## Proteome of newly formed somites from microfluidically entrained E10.5 mouse embryo tails, first timepoint of the clock cycle (rows 1–244 of 7816)

Tails from E10.5 mouse embryos were cultured on a microfluidic chip and given periodic pulses of DAPT, which synchronizes the segmentation clock across embryos. DAPT is a gamma-secretase inhibitor that briefly blocks Notch signalling. After entrainment, the most recently formed somites were dissected out at the first of four timepoints spanning one oscillation cycle, and tissue from several embryos was pooled for label-free proteomics.

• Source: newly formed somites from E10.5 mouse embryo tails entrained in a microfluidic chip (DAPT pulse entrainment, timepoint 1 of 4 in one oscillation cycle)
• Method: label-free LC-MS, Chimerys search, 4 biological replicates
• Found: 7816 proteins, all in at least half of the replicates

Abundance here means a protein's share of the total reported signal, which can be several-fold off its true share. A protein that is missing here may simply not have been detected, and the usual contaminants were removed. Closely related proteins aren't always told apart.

gene	accession	protein	abundance (ppm)
Hist2h4	B2RTM0	Histone H4	21000
Acta2	P62737	Actin, aortic smooth muscle	18000
Hist2h2aa1	B2RWH3	Histone H2A	16000
Eef1a1	Q3TII3	Elongation factor 1-alpha	15000
Hsp90ab1	P11499	Heat shock protein HSP 90-beta	12000
H2bc14	B2RTK3	Histone H2B	10000
Hspa8	Q3TRH3	Putative uncharacterized protein	10000
H3c14	A0A1W2P768	Histone H3.2	10000
Tubb5	P99024	Tubulin beta-5 chain	9800
EG433182	Q5FW97	Enolase 1, alpha non-neuron	8800
Pkm	P52480	Pyruvate kinase PKM	7900
Eef2	Q3UZ14	Putative uncharacterized protein	7500
Ppia	P17742	Peptidyl-prolyl cis-trans isomerase A	7000
Gapdh	P16858	Glyceraldehyde-3-phosphate dehydrogenase	6900
Tuba1c	Q3TIZ0	Tubulin alpha chain	6900
Hbb-y	Q9CR49	Globin b1	5700
Hba-x	Q78PA4	Globin e1	5300
Actb	Q3UAA9	Putative uncharacterized protein	4900
Hspd1	P63038	60 kDa heat shock protein, mitochondrial	4700
Gm20390	E9PZF0	Nucleoside diphosphate kinase	4700
Hsp90aa1	Q80Y52	Heat shock protein 90, alpha (Cytosolic), class A member 1	4600
Ncl	Q3TT41	Putative uncharacterized protein	4600
H1f2	Q5SZA3	Histone cluster 1, H1c	4600
Hspa5	P20029	Endoplasmic reticulum chaperone BiP	4500
Hnrnpa1	Q3UK83	Putative uncharacterized protein	4400
Hnrnpa2b1	O88569	Heterogeneous nuclear ribonucleoproteins A2/B1	4400
Hnrnpk	Q3TL71	Putative uncharacterized protein	4200
Q9CY06	Q9CY06	Globin domain-containing protein	4000
Myh9	Q8VDD5	Myosin-9	4000
Hnrnpm	Q3TW40	Putative uncharacterized protein	3900
Hsp90b1	Q3UBU0	Putative uncharacterized protein	3800
Hnrnpu	Q8C290	Putative uncharacterized protein	3800
Npm1	Q5SQB7	Nucleophosmin	3700
Hnrnpa3	Q3UZG3	Putative uncharacterized protein	3700
Pgk1	P09411	Phosphoglycerate kinase 1	3600
Flna	B7FAU9	Filamin, alpha	3500
Vcp	Q01853	Transitional endoplasmic reticulum ATPase	3500
Hbb-bh1	P04444	Hemoglobin subunit beta-H1	3500
Pdia3	P27773	Protein disulfide-isomerase A3	3500
Vim	Q3TFD9	Putative uncharacterized protein	3300
Rps3a	P97351	Small ribosomal subunit protein eS1	3300
Ptma	Q3U6E4	Putative uncharacterized protein	3300
Eif4a1	P60843	Eukaryotic initiation factor 4A-I	3200
Prdx1	P35700	Peroxiredoxin-1	3200
Ldha	Q3TCI7	L-lactate dehydrogenase	3200
Tkt	P40142	Transketolase	3200
Ddx17	Q3U741	DEAD (Asp-Glu-Ala-Asp) box polypeptide 17, isoform CRA_a	3100
Ywhae	Q5SS40	Putative uncharacterized protein	3100
Atp5f1a	Q03265	ATP synthase F(1) complex subunit alpha, mitochondrial	3100
Ddx5	Q3V0Z8	Putative uncharacterized protein	3000
Fn1	Q3UH17	Putative uncharacterized protein	3000
Rps27a	Q642L7	Ubiquitin-ribosomal protein eS31 fusion protein	2900
Rpl3	P27659	Large ribosomal subunit protein uL3	2700
Sfpq	Q8VIJ6	Splicing factor, proline- and glutamine-rich	2700
Atp5f1b	P56480	ATP synthase F(1) complex catalytic subunit beta, mitochondrial	2600
Rps3	Q5YLW3	Putative uncharacterized protein	2600
Lmnb1	P14733	Lamin-B1	2600
Alb	Q546G4	Albumin 1	2500
Ywhaz	P63101	14-3-3 protein zeta/delta	2500
Dnajc10	Q9DC23	DnaJ homolog subfamily C member 10	2500
Rpl4	Q9D8E6	Large ribosomal subunit protein uL4	2400
Rps4x	Q545X8	40S ribosomal protein S4	2400
Rps8	Q497E9	40S ribosomal protein S8	2400
Nono	Q3TF40	Putative uncharacterized protein	2400
Ddx3x	Q3TQX5	Putative uncharacterized protein	2400
Rpl8	P62918	Large ribosomal subunit protein uL2	2400
Cct4	P80315	T-complex protein 1 subunit delta	2400
Tpi1	P17751	Triosephosphate isomerase	2300
Aldoa	A6ZI44	Fructose-bisphosphate aldolase	2300
Rpl7a	Q80UT7	Rpl7a protein	2300
Eef1g	Q9D8N0	Elongation factor 1-gamma	2300
Rps11	Q9DB79	Putative uncharacterized protein	2300
Fasn	P19096	Fatty acid synthase	2300
Serpinh1	P19324	Serpin H1	2300
P4hb	Q3TIM0	Protein disulfide-isomerase	2100
Hmgb2	P30681	High mobility group protein B2	2100
Rpl6	P47911	Large ribosomal subunit protein eL6	2000
Fscn1	Q61553	Fascin	2000
Rack1	P68040	Small ribosomal subunit protein RACK1	2000
Cct3	E9Q133	T-complex protein 1 subunit gamma	2000
Nasp	B1AU75	Nuclear autoantigenic sperm protein	1900
Cct8	Q6A0F1	MKIAA0002 protein	1900
Q3THJ6	Q3THJ6	Uncharacterized protein	1900
Pgam1	Q3U7Z6	Phosphoglycerate mutase	1900
Dync1h1	Q9JHU4	Cytoplasmic dynein 1 heavy chain 1	1900
Calr	P14211	Calreticulin	1900
Cct2	Q542X7	Chaperonin subunit 2 (Beta), isoform CRA_a	1900
Igf2bp1	O88477	Insulin-like growth factor 2 mRNA-binding protein 1	1800
Dpysl2	O08553	Dihydropyrimidinase-related protein 2	1800
Rpl13	P47963	Large ribosomal subunit protein eL13	1800
Maged2	Q9ER67	Maged2 protein	1800
Tcp1	P11983	T-complex protein 1 subunit alpha	1800
Rps2	Q3TL20	Putative uncharacterized protein	1800
Rpsa	B2CY77	Laminin receptor	1700
Hspe1	Q64433	10 kDa heat shock protein, mitochondrial	1700
Trim28	Q62318	Transcription intermediary factor 1-beta	1700
Cct6a	Q3TI62	Putative uncharacterized protein	1700
Rplp0	Q5M8R8	60S acidic ribosomal protein P0	1700
mKIAA0034	Q80U89	MKIAA0034 protein	1700
Fkbp4	P30416	Peptidyl-prolyl cis-trans isomerase FKBP4	1700
Stip1	Q60864	Stress-induced-phosphoprotein 1	1600
Cfl1	F8WGL3	Cofilin-1	1600
Rpl7	Q3UBI6	Putative uncharacterized protein	1600
Dhx9	A0A087WPL5	ATP-dependent RNA helicase A	1600
Rps12	F7AEH4	40S ribosomal protein S12	1600
Myh10	Q3UH59	Myosin-10	1600
Slc25a4	P48962	ADP/ATP translocase 1	1600
Rps7	Q4FZE6	Putative uncharacterized protein	1600
Rps19	Q5M9P3	Rps19 protein	1600
Hnrnph1	Q8C2Q7	Heterogeneous nuclear ribonucleoprotein H	1600
Eif3a	P23116	Eukaryotic translation initiation factor 3 subunit A	1500
Rps20	Q5BLK2	Small ribosomal subunit protein uS10	1500
Rpl5	Q3TKR5	Putative uncharacterized protein	1500
Prdx2	Q61171	Peroxiredoxin-2	1500
Cct5	P80316	T-complex protein 1 subunit epsilon	1500
Rps16	P14131	Small ribosomal subunit protein uS9	1500
Ddx39b	A0A1S6GWH2	Uncharacterized protein	1500
Mdh2	P08249	Malate dehydrogenase, mitochondrial	1500
Uba1	A0A1S6GWH5	Uncharacterized protein	1500
Actn4	Q3ULT2	Actinin alpha 4	1500
Rps9	Q6ZWN5	Small ribosomal subunit protein uS4	1500
Hnrnpl	G5E924	Heterogeneous nuclear ribonucleoprotein L	1500
Hspa4	Q571M2	MKIAA4025 protein	1500
Trap1	Q3TK29	Putative uncharacterized protein	1400
Unc45a	Q99KD5	Protein unc-45 homolog A	1400
Hspa9	P38647	Stress-70 protein, mitochondrial	1400
Tsc2	Q3UHB2	Putative uncharacterized protein	1400
Hmgb1	Q497Z6	High mobility group box 1	1400
Rpl26	P61255	Large ribosomal subunit protein uL24	1400
Ran	P62827	GTP-binding nuclear protein Ran	1400
Rpl14	Q9CWK0	Putative uncharacterized protein	1400
Serbp1	Q9CY58	SERPINE1 mRNA-binding protein 1	1400
rps14	O70569	Ribosomal protein S14	1300
Pcna	P17918	Proliferating cell nuclear antigen	1300
Hnrnpc	Q3U6P5	Putative uncharacterized protein	1300
Rbmxl1	Q91VM5	RNA binding motif protein, X-linked-like-1	1300
Ptms	Q66JR8	Ptms protein	1300
Cct7	Q3THH8	Putative uncharacterized protein	1300
Mbnl1	A0A0A6YVV8	Muscleblind-like protein 1	1300
Rpl18a	P62717	Large ribosomal subunit protein eL20	1300
Matr3	Q6ZQ61	MCG121979, isoform CRA_c	1200
Rps18-ps6	F6YVP7	Small ribosomal subunit protein uS13	1200
Rpl12	Q5BLK0	MCG18564, isoform CRA_a	1200
Slc27a3	G3X8Y7	Long-chain fatty acid transport protein 3	1200
Pabpc1	P29341	Polyadenylate-binding protein 1	1200
Hnrnpab	Q99020	Heterogeneous nuclear ribonucleoprotein A/B	1200
H1-5	P43276	Histone H1.5	1200
Pfn1	P62962	Profilin-1	1200
Rpl32	P62911	Large ribosomal subunit protein eL32	1200
Pa2g4	Q3TGU7	Proliferation-associated 2G4	1200
Eftud2	Q3TMY8	Putative uncharacterized protein	1200
Pcbp1	P60335	Poly(rC)-binding protein 1	1200
Rpl27	Q5BLJ9	60S ribosomal protein L27	1200
Pdia4	A0A0R4J0Z1	Protein disulfide-isomerase A4	1200
Igfbp3	P47878	Insulin-like growth factor-binding protein 3	1200
Rpl28	Q5M9J8	Large ribosomal subunit protein eL28	1200
Eprs1	Q8CGC7	Bifunctional glutamate/proline--tRNA ligase	1100
Tpm1	Q8BSH3	Putative uncharacterized protein	1100
Rps13	P62301	Small ribosomal subunit protein uS15	1100
Ahcy	Q3TF14	Adenosylhomocysteinase	1100
Mcm3	P25206	DNA replication licensing factor MCM3	1100
Got2	P05202	Aspartate aminotransferase, mitochondrial	1100
Acly	Q91V92	ATP-citrate synthase	1100
Rpl10a	P53026	Large ribosomal subunit protein uL1	1100
Rpl17	Q9CPR4	Large ribosomal subunit protein uL22	1100
Rpl34	Q9D1R9	Large ribosomal subunit protein eL34	1100
Rpl24	Q3UW40	Putative uncharacterized protein	1100
Rpl23a-ps3	A0A140T8M7	Uncharacterized protein	1100
Rpl29	P47915	Large ribosomal subunit protein eL29	1100
Rpl30	Q58DZ3	Large ribosomal subunit protein eL30	1100
Gdi2	Q3UPA3	Rab GDP dissociation inhibitor	1100
Mcm6	Q542I2	DNA helicase	1100
Hnrnpf	Q9Z2X1	Heterogeneous nuclear ribonucleoprotein F	1100
Rpl23	P62830	Large ribosomal subunit protein uL14	1100
Rps15a	P62245	Small ribosomal subunit protein uS8	1000
Tpm3	Q58E70	Putative uncharacterized protein	1000
Rcc2	Q8BK67	Protein RCC2	1000
Snrnp200	Q6P4T2	U5 small nuclear ribonucleoprotein 200 kDa helicase	1000
Ppp3cb	G3X8U7	Serine/threonine-protein phosphatase	1000
Rps5	P97461	Small ribosomal subunit protein uS7	990
Mif	P34884	Macrophage migration inhibitory factor	990
Ywhaq	F6VW30	14-3-3 protein theta	990
Mcm2	Q3UJN1	DNA helicase	980
Eef1d	A0A0R4J1E2	Elongation factor 1-delta	970
Msn	P26041	Moesin	960
Rps17	Q8BT90	Putative uncharacterized protein	960
Rps27	Q6ZWU9	Small ribosomal subunit protein eS27	960
Top1	Q04750	DNA topoisomerase 1	950
Sod1	P08228	Superoxide dismutase [Cu-Zn]	940
Flnb	Q80X90	Filamin-B	930
Set	Q9EQU5	Protein SET	930
Krt19	P19001	Keratin, type I cytoskeletal 19	930
Pdia6	Q3TJL8	Putative uncharacterized protein	920
Chd4	E9QAS4	Chromodomain-helicase-DNA-binding protein 4	920
Vars	Q790I0	Valyl-tRNA synthetase 2, isoform CRA_b	910
Rpl18	Q58EW0	MCG132477, isoform CRA_a	910
Hnrnpr	Q3U8W9	Heterogeneous nuclear ribonucleoprotein Q	900
Srsf1	H7BX95	Serine/arginine-rich-splicing factor 1	900
Ppib	Q9DCY1	Peptidyl-prolyl cis-trans isomerase	900
Stau2	Q8CJ67	Double-stranded RNA-binding protein Staufen homolog 2	900
Impdh2	P24547	Inosine-5'-monophosphate dehydrogenase 2	890
Fbn2	Q61555	Fibrillin-2	880
Stxbp4	Q9WV89	Syntaxin-binding protein 4	880
Ddx21	Q9JIK5	Nucleolar RNA helicase 2	870
Rpl35a	Q6ZWX1	Large ribosomal subunit protein eL33	870
Tpr	F6ZDS4	Nucleoprotein TPR	870
Rpl9	Q5EBQ6	MCG10266, isoform CRA_a	870
Ganab	A1A4T2	Alpha glucosidase 2 alpha neutral subunit	860
Mybbp1a	Q3U2W2	MYB binding protein (P160) 1a, isoform CRA_b	860
Anp32a	O35381	Acidic leucine-rich nuclear phosphoprotein 32 family member A	850
Rps10	Q5M9K7	Small ribosomal subunit protein eS10	850
Rpl35	Q6ZWV7	Large ribosomal subunit protein uL29	850
Sptan1	P16546	Spectrin alpha chain, non-erythrocytic 1	840
Ppp2r1a	Q76MZ3	Serine/threonine-protein phosphatase 2A 65 kDa regulatory subunit A alpha isoform	840
Uaca	A0A0R4J0S7	Uveal autoantigen with coiled-coil domains and ankyrin repeats	840
Prmt1	Q9JIF0	Protein arginine N-methyltransferase 1	830
Mcm7	Q3UDI8	DNA helicase	830
Ssb	P32067	Lupus La protein homolog	820
Prpf8	Q99PV0	Pre-mRNA-processing-splicing factor 8	820
Kpnb1	P70168	Importin subunit beta-1	820
Tardbp	Q921F2	TAR DNA-binding protein 43	820
Cad	B2RQC6	Multifunctional protein CAD	820
Psma1	Q9R1P4	Proteasome subunit alpha type-1	820
Rbbp7	Q60973	Histone-binding protein RBBP7	820
Phb2	Q3V235	Prohibitin 2	810
Rplp2	P99027	Large ribosomal subunit protein P2	800
H1-1	P43275	Histone H1.1	800
Numa1	E9Q7G0	Nuclear mitotic apparatus protein 1	790
Hspg2	E9PZ16	Basement membrane-specific heparan sulfate proteoglycan core protein	790
Ddb1	Q3U1J4	DNA damage-binding protein 1	790
Srsf3	P84104	Serine/arginine-rich splicing factor 3	790
Cand1	Q6ZQ38	Cullin-associated NEDD8-dissociated protein 1	780
Hsph1	Q61699	Heat shock protein 105 kDa	780
Parp1	Q921K2	Poly [ADP-ribose] polymerase	780
Idh2	P54071	Isocitrate dehydrogenase [NADP], mitochondrial	770
Igf2r	B7ZWC4	Insulin-like growth factor 2 receptor	770
Mcm4	Q542F4	DNA helicase	760
Snd1	Q3TW51	Putative uncharacterized protein	760
Atic	Q9CWJ9	Bifunctional purine biosynthesis protein ATIC	760
Rps6	Q5BLK1	40S ribosomal protein S6	760
Rps23	Q9CZI5	Putative uncharacterized protein	760
Dhx15	Q3TFE5	Putative uncharacterized protein	760
Dars	Q3TF87	Aspartate--tRNA ligase, cytoplasmic	760
Mcm5	P49718	DNA replication licensing factor MCM5	760

Histones, translation elongation factors, chaperones and glycolytic enzymes lead the list, as expected for rapidly growing embryonic mesoderm. Embryonic globins such as Hbb-y and Hba-x come from the primitive red blood cells still present in tissue at this stage. The high rank of smooth-muscle actin (Acta2) likely reflects actin peptides shared among actin isoforms.